== PC 31:2 ==

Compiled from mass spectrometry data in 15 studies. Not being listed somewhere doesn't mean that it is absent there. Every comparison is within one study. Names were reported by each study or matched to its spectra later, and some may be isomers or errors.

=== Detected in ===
* skeletal muscle (Mus musculus) — 3 studies
* blood plasma (Homo sapiens) — 2 studies
* liver (Mus musculus) — 2 studies
* eggs (Aedes albopictus) — 1 study
* GSC 8-11 cells (Homo sapiens) — 1 study
* 22Rv1 cells (Homo sapiens) — 1 study
* white adipose tissue (Homo sapiens) — 1 study
* brown adipose tissue (Mus musculus) — 1 study
* epididymal adipose tissue (Mus musculus) — 1 study
* cerebral cortex (Mus musculus) — 1 study
* lung (Mus musculus) — 1 study
* mPDAC1 cells (Mus musculus) — 1 study
* pancreatic tumor cancer cells (Mus musculus) — 1 study
* pancreatic cancer cells (Mus musculus) — 1 study
* supraspinatus muscle (Rattus norvegicus) — 1 study
* distal colon (Rattus norvegicus) — 1 study
* colon (Rattus norvegicus) — 1 study
* intestinal neoplasm (Rattus norvegicus) — 1 study

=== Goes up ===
* Fads2 knockout vs wild type, in brown adipose tissue of 8-10 week old male C57BL/6J mice: 3.3× (n=3)